## NSFL1C – NSFL1 cofactor p47 in Bos taurus

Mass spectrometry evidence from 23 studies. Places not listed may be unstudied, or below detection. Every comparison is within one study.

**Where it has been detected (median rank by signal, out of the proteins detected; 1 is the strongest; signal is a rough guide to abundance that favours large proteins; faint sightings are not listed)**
- MDBK cells [#400 of 3100 (1 study)]
- MDBK cells (Bos taurus with Caprine alphaherpesvirus 1) [#400 of 3100 (1 study)]
- 8-12 cell embryo [#330 of 1600 (1 study)]
- testis [#580 of 4400 (1 study)]
- embryo [#410 of 1700 (1 study)]
- kidney [#720 of 5200 (1 study)]
- anterior pituitary [#620 of 3800 (1 study)]
- skeletal muscle [#350 of 940 (1 study)]
- oocytes [#340 of 840 (1 study)]
- cumulus cells [#560 of 2100 (1 study)]
- blastocyst [#590 of 2200 (2 studies, 430 to 750)]
- 4-6 cell embryo [#560 of 1600 (1 study)]
- rumen epithelium [#770 of 3000 (1 study)]
- arcuate nucleus [#930 of 4300 (1 study)]
- soft palate epithelial cells (Bos taurus with Foot-and-mouth disease virus) [#780 of 2400 (1 study)]
- vitreous humor [#660 of 1200 (1 study)]
- cerebral cortex [#680 of 1200 (1 study)]
- corpus luteum [#820 of 1700 (1 study)]
- milk somatic cells [#790 of 1500 (1 study)]
- sperm [#1100 of 2100 (2 studies, 1100 to 1200)]
- myoblasts [#1900 of 4800 (1 study)]
- submandibular gland [#1600 of 3100 (1 study)]
- granulosa cells [#1900 of 4100 (1 study)]

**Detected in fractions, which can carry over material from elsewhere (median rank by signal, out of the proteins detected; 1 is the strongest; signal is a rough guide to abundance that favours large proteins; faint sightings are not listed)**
- oviduct, decellularized extracellular matrix [#740 of 2500 (1 study)]